**pyrB (Aspartate carbamoyltransferase catalytic subunit), Zymomonas mobilis [Q5NPE5]**

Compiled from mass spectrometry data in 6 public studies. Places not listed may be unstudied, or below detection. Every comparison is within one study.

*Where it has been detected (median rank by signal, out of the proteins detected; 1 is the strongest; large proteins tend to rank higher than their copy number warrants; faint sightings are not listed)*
• cultured cells — #570 of 1500 (6 studies, 390 to 800)

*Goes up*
• 25% hydrolysate vs minimal medium — Zymomonas mobilis ZM4 cultures grown anaerobically — 2.4-fold (n=3)
• 50% hydrolysate vs minimal medium — Zymomonas mobilis ZM4 cultures grown anaerobically — 2.4-fold (n=3)
• 100% hydrolysate vs minimal medium — Zymomonas mobilis ZM4 cultures grown anaerobically — 1.7-fold (n=3)

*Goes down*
• sucrose-adapted growth vs glucose growth — extracellular fraction (culture supernatant) of Zymomonas mobilis ZM4 expressing Caulobacter crescentus glycosyl hydrolase GH3 — 1.7-fold (n=3)
• aerobic vs anaerobic growth, rich medium, stationary phase — Zymomonas mobilis ZM4 cells grown in rich medium with glucose — 1.7-fold (n=3)